Title: Pull-down of HA-tagged SARS-CoV NSP12 polymerase from A549 cells

A549 human lung adenocarcinoma cells were transduced to express HA-tagged NSP12 of SARS-CoV, and the bait was purified on anti-HA agarose. This was compared with pull-downs of unrelated HA-tagged control proteins or from non-transduced cells. NSP12 is the viral RNA-dependent RNA polymerase at the core of the replication-transcription complex.

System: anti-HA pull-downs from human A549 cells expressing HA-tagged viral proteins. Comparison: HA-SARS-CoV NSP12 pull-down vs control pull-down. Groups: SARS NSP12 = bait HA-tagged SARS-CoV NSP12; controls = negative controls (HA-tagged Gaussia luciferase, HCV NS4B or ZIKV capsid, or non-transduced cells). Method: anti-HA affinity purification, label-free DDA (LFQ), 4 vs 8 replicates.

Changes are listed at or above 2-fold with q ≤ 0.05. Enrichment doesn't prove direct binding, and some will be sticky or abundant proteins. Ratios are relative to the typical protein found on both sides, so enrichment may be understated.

Of 1686 proteins compared, 2 were enriched.

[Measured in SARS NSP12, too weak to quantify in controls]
Replicase polyprotein 1ab (rep) [P0C6X7] from Severe acute respiratory syndrome coronavirus: 4/4 replicates
Sodium-coupled neutral amino acid symporter 2 (SLC38A2) [Q96QD8] from Homo sapiens: 4/4 replicates

Besides the bait, the amino acid transporter SLC38A2 was consistently found with NSP12. The polymerase recovered few stable host partners under these conditions.